# ATOX1 – Copper transport protein ATOX1 in Sus scrofa

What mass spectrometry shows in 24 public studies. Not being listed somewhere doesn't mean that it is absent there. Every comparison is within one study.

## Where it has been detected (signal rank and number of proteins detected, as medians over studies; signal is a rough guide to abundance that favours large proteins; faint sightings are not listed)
- fermented sausage (Sus scrofa with Lactococcus lactis) | no. 170 of 1900 (1 study)
- pancreatic ductal organoids | no. 420 of 8300 (1 study)
- pancreas | no. 380 of 6500 (2 studies, 360 to 410)
- jejunum | no. 190 of 1300 (1 study)
- jejunum (Sus scrofa domesticus with Porcine epidemic diarrhea virus) | no. 220 of 1300 (1 study)
- cerebral cortex | no. 590 of 4600 (1 study)
- longissimus dorsi muscle | no. 700 of 5100 (1 study)
- caudate nucleus | no. 780 of 5100 (1 study)
- liver | no. 540 of 1900 (1 study)
- heart left ventricle | no. 630 of 2400 (2 studies, 420 to 840)
- lung lower lobe | no. 730 of 3200 (1 study)
- lung upper lobe | no. 730 of 2900 (1 study)
- right atrium | no. 1000 of 5200 (1 study)
- left atrium | no. 1100 of 5200 (1 study)
- lung | no. 970 of 4200 (2 studies, 560 to 1400)
- blood plasma | no. 500 of 1000 (1 study)
- airway leukocytes | no. 860 of 2400 (1 study)
- left ventricle | no. 1400 of 5000 (1 study)
- right ventricle | no. 1400 of 5000 (1 study)
- granulosa cells | no. 1400 of 3100 (1 study)
- skeletal muscle | no. 1400 of 3000 (1 study)
- anterior pituitary cells | no. 3700 of 6400 (1 study)

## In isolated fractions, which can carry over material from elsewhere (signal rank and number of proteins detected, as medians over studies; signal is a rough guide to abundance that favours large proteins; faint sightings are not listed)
- seminal plasma, extracellular vesicles | no. 77 of 1500 (4 studies, 64 to 110)
- liver, cytosol | no. 110 of 1300 (1 study)
- kidney, cytosol | no. 270 of 1600 (1 study)
- liver, microsomes | no. 520 of 1800 (1 study)

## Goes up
- 240 days vs 60 days of age, in backfat of Ningxiang barrow pigs: 1.8× (n=3)